Arabidopsis thaliana At3g45190 – SIT4 phosphatase-associated family protein [AT3G45190]

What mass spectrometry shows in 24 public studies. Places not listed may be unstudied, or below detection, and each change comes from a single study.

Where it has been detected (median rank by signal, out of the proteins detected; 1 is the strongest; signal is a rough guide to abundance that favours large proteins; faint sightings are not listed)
* leaf epidermis	no. 840 of 3700 (1 study)
* leaf epidermis (Arabidopsis thaliana with Fusarium graminearum)	no. 1200 of 3600 (1 study)
* root	no. 2000 of 7100 (4 studies, 1600 to 3600)
* mature pollen	no. 1600 of 3700 (1 study)
* seed	no. 2400 of 7800 (1 study)
* cultured cells	no. 2000 of 4700 (2 studies, 1600 to 2300)
* whole plant	no. 2200 of 4900 (3 studies, 220 to 3900)
* seedling	no. 2200 of 5000 (9 studies, middle half 1900 to 2500)
* leaf	no. 2200 of 3100 (1 study)
* shoot	no. 3000 of 5000 (2 studies, 2100 to 3900)

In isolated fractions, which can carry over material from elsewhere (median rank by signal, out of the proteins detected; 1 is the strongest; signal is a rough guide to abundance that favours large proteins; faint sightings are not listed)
* cell suspension culture, soluble fraction	no. 1100 of 6000 (1 study)

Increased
* gnat7 knockout vs wild type — rosette leaves of 7-week-old Arabidopsis thaliana Col-0 plants grown in short days — 1.7x (n=4)

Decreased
* Cvi-0 vs Col-0, imbibed seeds, monosomal fraction — seeds of Arabidopsis thaliana accession Cvi-0 vs seeds of Arabidopsis thaliana accession Col-0 — 2.7x (n=3)
* carbon starvation vs control with carbon, in atg8 nine-gene mutant — Arabidopsis thaliana plants — 1.8x (n=4)